GCDH Glutaryl-CoA dehydrogenase, mitochondrial in Bos taurus

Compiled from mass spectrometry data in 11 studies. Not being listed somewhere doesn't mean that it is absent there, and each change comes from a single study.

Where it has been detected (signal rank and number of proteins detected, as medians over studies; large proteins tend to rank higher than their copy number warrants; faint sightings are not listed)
kidney: #160 of 5200 (1 study)
liver: #290 of 720 (1 study)
myoblasts: #1600 of 4800 (1 study)
4-6 cell embryo: #940 of 1600 (1 study)
embryo: #1000 of 1700 (1 study)
anterior pituitary: #1600 of 3800 (1 study)
sperm: #1500 of 2500 (1 study)
arcuate nucleus: #2100 of 4300 (1 study)

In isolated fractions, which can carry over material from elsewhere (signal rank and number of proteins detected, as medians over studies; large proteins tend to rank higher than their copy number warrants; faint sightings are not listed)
heart, mitochondria: #310 of 3500 (1 study)

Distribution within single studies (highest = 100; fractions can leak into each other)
ovarian cortex decellularized extracellular matrix 100, oviduct decellularized extracellular matrix 73, ovarian medulla decellularized extracellular matrix 52, endometrium decellularized extracellular matrix 46

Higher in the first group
pregnancy month >7 vs month 1-2 [corpus luteum of German Fleckvieh dairy cows]: 2.3x (n=8)
conventional differentiation medium vs undifferentiated myoblasts in myoblast medium [primary bovine myoblast lines derived from skeletal muscle and expanded in culture]: 1.5x (n=2)

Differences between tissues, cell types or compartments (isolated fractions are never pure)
endometrium vs oviduct [Bos taurus decellularized extracellular matrix]: 1.6x lower (n=10)
ovarian cortex vs ovarian medulla [Bos taurus decellularized extracellular matrix]: 1.6x higher (n=10)